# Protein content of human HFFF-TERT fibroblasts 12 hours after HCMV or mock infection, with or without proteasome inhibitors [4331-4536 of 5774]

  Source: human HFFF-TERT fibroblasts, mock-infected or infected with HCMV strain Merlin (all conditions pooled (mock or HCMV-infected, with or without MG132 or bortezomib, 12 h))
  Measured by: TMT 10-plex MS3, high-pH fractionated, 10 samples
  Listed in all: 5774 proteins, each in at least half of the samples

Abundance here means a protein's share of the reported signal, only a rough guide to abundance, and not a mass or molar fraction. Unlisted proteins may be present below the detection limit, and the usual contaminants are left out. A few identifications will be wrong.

General transcription factor II-I repeat domain-containing protein 1 (GTF2IRD1) [Q9UHL9]: 33 ppm; Synaptopodin (SYNPO) [Q8N3V7]: 33 ppm; AFG2-interacting ribosome maturation factor (AIRIM) [Q9NX04]: 33 ppm; Mediator of RNA polymerase II transcription subunit 13 (MED13) [Q9UHV7]: 33 ppm; Coiled-coil domain-containing protein 90B, mitochondrial (CCDC90B) [Q9GZT6]: 33 ppm; Queuine tRNA-ribosyltransferase accessory subunit 2 (QTRT2) [Q9H974]: 33 ppm; DnaJ homolog subfamily B member 12 (DNAJB12) [Q9NXW2]: 33 ppm; Kinesin-like protein KIF23 (KIF23) [Q02241]: 33 ppm; ER lumen protein-retaining receptor 3 (KDELR3) [O43731]: 33 ppm; Polypyrimidine tract-binding protein 2 (PTBP2) [Q9UKA9]: 33 ppm; Bromodomain-containing protein 2 (BRD2) [P25440]: 33 ppm; Oligophrenin-1 (OPHN1) [O60890]: 33 ppm; Prolargin (PRELP) [P51888]: 33 ppm; Translation initiation factor eIF2 assembly protein (CDC123) [O75794]: 33 ppm; YEATS domain-containing protein 4 (YEATS4) [O95619]: 33 ppm; Ubiquitin-conjugating enzyme E2 E2 (UBE2E2) [Q96LR5]: 33 ppm; Zinc finger CCCH-type with G patch domain-containing protein (ZGPAT) [Q8N5A5]: 33 ppm; SLAIN motif-containing protein 2 (SLAIN2) [Q9P270]: 33 ppm; Ral GTPase-activating protein subunit alpha-2 (RALGAPA2) [Q2PPJ7]: 33 ppm; Glucosamine-6-phosphate deaminase 2 (GNPDA2) [Q8TDQ7]: 33 ppm; T-complex protein 11-like protein 1 (TCP11L1) [Q9NUJ3]: 33 ppm; GPALPP motifs-containing protein 1 (GPALPP1) [Q8IXQ4]: 33 ppm; Isocitrate dehydrogenase [NAD] subunit gamma, mitochondrial (IDH3G) [P51553]: 33 ppm; Rac GTPase-activating protein 1 (RACGAP1) [Q9H0H5]: 33 ppm; [Pyruvate dehydrogenase (acetyl-transferring)] kinase isozyme 1, mitochondrial (PDK1) [Q15118]: 33 ppm.
Histone RNA hairpin-binding protein (SLBP) [Q14493]: 33 ppm; Proteasome assembly chaperone 2 (PSMG2) [Q969U7]: 33 ppm; Polyadenylate-binding protein 2 (PABPN1) [Q86U42]: 33 ppm; Choline transporter-like protein 1 (SLC44A1) [Q8WWI5]: 33 ppm; E3 ubiquitin-protein ligase TRIM4 (TRIM4) [Q9C037]: 33 ppm; Eukaryotic translation elongation factor 1 epsilon-1 (EEF1E1) [O43324]: 33 ppm; Zinc finger homeobox protein 3 (ZFHX3) [Q15911]: 33 ppm; E3 ubiquitin-protein ligase RING1 (RING1) [Q06587]: 33 ppm; CUGBP Elav-like family member 2 (CELF2) [O95319]: 32 ppm; Aspartate aminotransferase, cytoplasmic (GOT1) [P17174]: 32 ppm; Inactive carboxypeptidase-like protein X2 (CPXM2) [Q8N436]: 32 ppm; Thymosin beta-10 (TMSB10) [P63313]: 32 ppm; Cdc42 effector protein 2 (CDC42EP2) [O14613]: 32 ppm; Golgi reassembly-stacking protein 1 (GORASP1) [Q9BQQ3]: 32 ppm; Trafficking protein particle complex subunit 5 (TRAPPC5) [Q8IUR0]: 32 ppm; AP-1 complex subunit sigma-1A (AP1S1) [P61966]: 32 ppm; Probable aminopeptidase NPEPL1 (NPEPL1) [Q8NDH3]: 32 ppm; tRNA (guanine(10)-N(2))-methyltransferase TRMT11 (TRMT11) [Q7Z4G4]: 32 ppm; Deoxyhypusine synthase (DHPS) [P49366]: 32 ppm; Forkhead box protein P4 (FOXP4) [Q8IVH2]: 32 ppm; Polyribonucleotide 5'-hydroxyl-kinase Clp1 (CLP1) [Q92989]: 32 ppm; CCR4-NOT transcription complex subunit 10 (CNOT10) [Q9H9A5]: 32 ppm; Protein WWC3 (WWC3) [Q9ULE0]: 32 ppm; Nuclear factor of activated T-cells, cytoplasmic 4 (NFATC4) [Q14934]: 32 ppm; CREB3 regulatory factor (CREBRF) [Q8IUR6]: 32 ppm.
Trafficking protein particle complex subunit 2-like protein (TRAPPC2L) [Q9UL33]: 32 ppm; Metaxin-3 (MTX3) [Q5HYI7]: 32 ppm; Kinesin-like protein KIF20A (KIF20A) [O95235]: 32 ppm; Beta-mannosidase (MANBA) [O00462]: 32 ppm; WD repeat domain phosphoinositide-interacting protein 4 (WDR45) [Q9Y484]: 32 ppm; CUE domain-containing protein 1 (CUEDC1) [Q9NWM3]: 32 ppm; Tether containing UBX domain for GLUT4 (ASPSCR1) [Q9BZE9]: 32 ppm; U5 small nuclear ribonucleoprotein 40 kDa protein (SNRNP40) [Q96DI7]: 32 ppm; Band 4.1-like protein 5 (EPB41L5) [Q9HCM4]: 32 ppm; Pituitary tumor-transforming gene 1 protein-interacting protein (PTTG1IP) [P53801]: 32 ppm; Kelch domain-containing protein 4 (KLHDC4) [Q8TBB5]: 32 ppm; Zinc finger C2HC domain-containing protein 1A (ZC2HC1A) [Q96GY0]: 32 ppm; Copper transport protein ATOX1 (ATOX1) [O00244]: 32 ppm; Fibronectin type III and SPRY domain-containing protein 1 (FSD1) [Q9BTV5]: 32 ppm; Atrophin-1 (ATN1) [P54259]: 32 ppm; Neutrophil cytosol factor 1 (NCF1) [P14598]: 32 ppm; Prefoldin subunit 1 (PFDN1) [O60925]: 32 ppm; Serine/threonine-protein phosphatase 6 regulatory ankyrin repeat subunit B (ANKRD44) [Q8N8A2]: 32 ppm; Lambda-crystallin homolog (CRYL1) [Q9Y2S2]: 32 ppm; Large ribosomal subunit protein mL48 (MRPL48) [Q96GC5]: 32 ppm; E3 ubiquitin-protein ligase DZIP3 (DZIP3) [Q86Y13]: 32 ppm; Large ribosomal subunit protein mL62 (MRPL58) [Q14197]: 32 ppm; G2/mitotic-specific cyclin-B1 (CCNB1) [P14635]: 32 ppm; Arf-GAP with Rho-GAP domain, ANK repeat and PH domain-containing protein 3 (ARAP3) [Q8WWN8]: 32 ppm; CBP80/20-dependent translation initiation factor (CTIF) [O43310]: 32 ppm.
AMSH-like protease (STAMBPL1) [Q96FJ0]: 32 ppm; Ninein (NIN) [Q8N4C6]: 31 ppm; Tyrosine-protein kinase Mer (MERTK) [Q12866]: 31 ppm; OTU domain-containing protein 4 (OTUD4) [Q01804]: 31 ppm; PAN2-PAN3 deadenylation complex catalytic subunit PAN2 (PAN2) [Q504Q3]: 31 ppm; RNA 3'-terminal phosphate cyclase-like protein (RCL1) [Q9Y2P8]: 31 ppm; 5'-AMP-activated protein kinase subunit gamma-1 (PRKAG1) [P54619]: 31 ppm; DnaJ homolog subfamily C member 21 (DNAJC21) [Q5F1R6]: 31 ppm; RNA N(6)-adenosine-methyltransferase METTL16 (METTL16) [Q86W50]: 31 ppm; Dephospho-CoA kinase domain-containing protein (DCAKD) [Q8WVC6]: 31 ppm; E3 SUMO-protein ligase ZBED1 (ZBED1) [O96006]: 31 ppm; DENN domain-containing protein 3 (DENND3) [A2RUS2]: 31 ppm; WD repeat-containing protein 41 (WDR41) [Q9HAD4]: 31 ppm; Histone H1.2 (H1-2) [P16403]: 31 ppm; Mitogen-activated protein kinase kinase kinase 2 (MAP3K2) [Q9Y2U5]: 31 ppm; Lysine-specific demethylase 2B (KDM2B) [Q8NHM5]: 31 ppm; Mitochondrial potassium channel (CCDC51) [Q96ER9]: 31 ppm; GPN-loop GTPase 3 (GPN3) [Q9UHW5]: 31 ppm; UL37 immediate early glycoprotein (UL37) [Q6SW94] from Human cytomegalovirus: 31 ppm; Centrosomal protein of 89 kDa (CEP89) [Q96ST8]: 31 ppm; Zinc finger protein 292 (ZNF292) [O60281]: 31 ppm; C-Jun-amino-terminal kinase-interacting protein 3 (MAPK8IP3) [Q9UPT6]: 31 ppm; BTB/POZ domain-containing protein 2 (BTBD2) [Q9BX70]: 31 ppm; WD repeat-containing protein 47 (WDR47) [O94967]: 31 ppm; Cytochrome c oxidase assembly factor 7 (COA7) [Q96BR5]: 31 ppm.
Probable E3 ubiquitin-protein ligase HECTD4 (HECTD4) [Q9Y4D8]: 31 ppm; Mitochondrial enolase superfamily member 1 (ENOSF1) [Q7L5Y1]: 31 ppm; NFATC2-interacting protein (NFATC2IP) [Q8NCF5]: 31 ppm; V-type proton ATPase 116 kDa subunit a 3 (TCIRG1) [Q13488]: 31 ppm; Magnesium-dependent phosphatase 1 (MDP1) [Q86V88]: 31 ppm; Zinc finger protein 618 (ZNF618) [Q5T7W0]: 31 ppm; Solute carrier family 2, facilitated glucose transporter member 1 (SLC2A1) [P11166]: 31 ppm; NF-kappa-B inhibitor zeta (NFKBIZ) [Q9BYH8]: 31 ppm; Death domain-associated protein 6 (DAXX) [Q9UER7]: 31 ppm; Zinc finger and BTB domain-containing protein 7A (ZBTB7A) [O95365]: 31 ppm; Geranylgeranyl transferase type-2 subunit beta (RABGGTB) [P53611]: 31 ppm; Rho GTPase-activating protein 5 (ARHGAP5) [Q13017]: 31 ppm; Probable E3 ubiquitin-protein ligase IRF2BPL (IRF2BPL) [Q9H1B7]: 31 ppm; Caspase-8 (CASP8) [Q14790]: 31 ppm; Centrosomal protein of 97 kDa (CEP97) [Q8IW35]: 31 ppm; DNA dC->dU-editing enzyme APOBEC-3C (APOBEC3C) [Q9NRW3]: 31 ppm; Histone-lysine N-methyltransferase EHMT2 (EHMT2) [Q96KQ7]: 31 ppm; OCIA domain-containing protein 2 (OCIAD2) [Q56VL3]: 31 ppm; Alpha-1,3-mannosyl-glycoprotein 2-beta-N-acetylglucosaminyltransferase (MGAT1) [P26572]: 31 ppm; Activating molecule in BECN1-regulated autophagy protein 1 (AMBRA1) [Q9C0C7]: 31 ppm; Folliculin-interacting protein 1 (FNIP1) [Q8TF40]: 31 ppm; All-trans-retinol 13,14-reductase (RETSAT) [Q6NUM9]: 31 ppm; Collagen alpha-1(II) chain (COL2A1) [P02458]: 31 ppm; Mitochondrial ribonuclease P catalytic subunit (PRORP) [O15091]: 31 ppm; Ras-related protein Rap-2c (RAP2C) [Q9Y3L5]: 31 ppm.
Ras-related protein Rap-2b (RAP2B) [P61225]: 31 ppm; DNA replication complex GINS protein PSF2 (GINS2) [Q9Y248]: 31 ppm; Breast cancer metastasis-suppressor 1 (BRMS1) [Q9HCU9]: 31 ppm; 7-dehydrocholesterol reductase (DHCR7) [Q9UBM7]: 31 ppm; Serine/threonine-protein kinase 26 (STK26) [Q9P289]: 31 ppm; Farnesyl pyrophosphate synthase (FDPS) [P14324]: 31 ppm; CDK-activating kinase assembly factor MAT1 (MNAT1) [P51948]: 31 ppm; Transforming growth factor-beta-induced protein ig-h3 (TGFBI) [Q15582]: 30 ppm; cAMP-dependent protein kinase catalytic subunit alpha (PRKACA) [P17612]: 30 ppm; Torsin-1A (TOR1A) [O14656]: 30 ppm; Transmembrane protein 87B (TMEM87B) [Q96K49]: 30 ppm; DNA mismatch repair protein Mlh1 (MLH1) [P40692]: 30 ppm; Interferon regulatory factor 9 (IRF9) [Q00978]: 30 ppm; Cilia- and flagella-associated protein 410 (CFAP410) [O43822]: 30 ppm; Ubiquitin-conjugating enzyme E2 G1 (UBE2G1) [P62253]: 30 ppm; NAC-alpha domain-containing protein 1 (NACAD) [O15069]: 30 ppm; AN1-type zinc finger protein 5 (ZFAND5) [O76080]: 30 ppm; Transcription factor JunB (JUNB) [P17275]: 30 ppm; Urokinase plasminogen activator surface receptor (PLAUR) [Q03405]: 30 ppm; Thiosulfate sulfurtransferase (TST) [Q16762]: 30 ppm; E3 ubiquitin-protein ligase XIAP (XIAP) [P98170]: 30 ppm; Homeobox protein Meis2 (MEIS2) [O14770]: 30 ppm; Protocadherin beta-8 (PCDHB8) [Q9UN66]: 30 ppm; ER membrane protein complex subunit 4 (EMC4) [Q5J8M3]: 30 ppm; Collagen alpha-1(XXI) chain (COL21A1) [Q96P44]: 30 ppm.
Ankyrin repeat domain-containing protein 13A (ANKRD13A) [Q8IZ07]: 30 ppm; Cytochrome c oxidase subunit NDUFA4 (NDUFA4) [O00483]: 30 ppm; Signal transducer and activator of transcription 5B (STAT5B) [P51692]: 30 ppm; Pre-mRNA-splicing factor SLU7 (SLU7) [O95391]: 30 ppm; Actin-binding LIM protein 3 (ABLIM3) [O94929]: 30 ppm; ATP synthase F(0) complex subunit f, mitochondrial (ATP5MF) [P56134]: 30 ppm; Glycolipid transfer protein (GLTP) [Q9NZD2]: 30 ppm; Nucleolar protein 9 (NOP9) [Q86U38]: 30 ppm; Ubiquitin-ribosomal protein eS31 fusion protein (RPS27A) [P62979]: 30 ppm; Uncharacterized protein C3orf38 (C3orf38) [Q5JPI3]: 30 ppm; Serine/threonine-protein kinase SIK3 (SIK3) [Q9Y2K2]: 30 ppm; Charged multivesicular body protein 2a (CHMP2A) [O43633]: 30 ppm; Cytochrome b5 (CYB5A) [P00167]: 30 ppm; Synaptophysin-like protein 1 (SYPL1) [Q16563]: 30 ppm; YTH domain-containing protein 1 (YTHDC1) [Q96MU7]: 30 ppm; Mitochondrial ornithine transporter 1 (SLC25A15) [Q9Y619]: 30 ppm; Trafficking protein particle complex subunit 6A (TRAPPC6A) [O75865]: 30 ppm; HAUS augmin-like complex subunit 2 (HAUS2) [Q9NVX0]: 30 ppm; Lysosomal acid phosphatase (ACP2) [P11117]: 30 ppm; Interferon-inducible double-stranded RNA-dependent protein kinase activator A (PRKRA) [O75569]: 30 ppm; Serine/threonine-protein kinase Nek3 (NEK3) [P51956]: 30 ppm; Tyrosine-protein phosphatase non-receptor type 14 (PTPN14) [Q15678]: 30 ppm; Nuclear receptor subfamily 4 group A member 3 (NR4A3) [Q92570]: 30 ppm; Nuclear receptor-binding protein 2 (NRBP2) [Q9NSY0]: 30 ppm; Band 4.1-like protein 1 (EPB41L1) [Q9H4G0]: 30 ppm.
CUE domain-containing protein 2 (CUEDC2) [Q9H467]: 30 ppm; Clusterin (CLU) [P10909]: 30 ppm; Spindlin-1 (SPIN1) [Q9Y657]: 30 ppm; INO80 complex subunit C (INO80C) [Q6PI98]: 30 ppm; Leucine-rich repeat-containing protein 45 (LRRC45) [Q96CN5]: 30 ppm; Exportin-6 (XPO6) [Q96QU8]: 30 ppm; Mitochondrial import inner membrane translocase subunit Tim9 (TIMM9) [Q9Y5J7]: 30 ppm; DNA polymerase alpha subunit B (POLA2) [Q14181]: 29 ppm; U4/U6.U5 small nuclear ribonucleoprotein 27 kDa protein (SNRNP27) [Q8WVK2]: 29 ppm; Rab proteins geranylgeranyltransferase component A 1 (CHM) [P24386]: 29 ppm; Coiled-coil and C2 domain-containing protein 1B (CC2D1B) [Q5T0F9]: 29 ppm; Portal protein (UL104) [F5HBR4] from Human cytomegalovirus: 29 ppm; Carbamoyl-phosphate synthase [ammonia], mitochondrial (CPS1) [P31327]: 29 ppm; BCL2/adenovirus E1B 19 kDa protein-interacting protein 3 (BNIP3) [Q12983]: 29 ppm; Myosin light chain 3 (MYL3) [P08590]: 29 ppm; Nidogen-2 (NID2) [Q14112]: 29 ppm; Pleckstrin homology domain-containing family A member 1 (PLEKHA1) [Q9HB21]: 29 ppm; Large ribosomal subunit protein uL23m (MRPL23) [Q16540]: 29 ppm; Zinc finger X-chromosomal protein (ZFX) [P17010]: 29 ppm; Glypican-6 (GPC6) [Q9Y625]: 29 ppm; Iron-sulfur clusters transporter ABCB7, mitochondrial (ABCB7) [O75027]: 29 ppm; Titin (TTN) [Q8WZ42]: 29 ppm; Nuclear factor 1 A-type (NFIA) [Q12857]: 29 ppm; Ribonuclease P protein subunit p38 (RPP38) [P78345]: 29 ppm; Cleavage stimulation factor subunit 1 (CSTF1) [Q05048]: 29 ppm.
Probable JmjC domain-containing histone demethylation protein 2C (JMJD1C) [Q15652]: 29 ppm; WD repeat-containing protein 7 (WDR7) [Q9Y4E6]: 29 ppm; Zinc finger SWIM domain-containing protein 6 (ZSWIM6) [Q9HCJ5]: 29 ppm; rRNA methyltransferase 3, mitochondrial (MRM3) [Q9HC36]: 29 ppm; Protein FosB (FOSB) [P53539]: 29 ppm; Capsid vertex component 1 (CVC1) [Q6SW50] from Human cytomegalovirus: 29 ppm.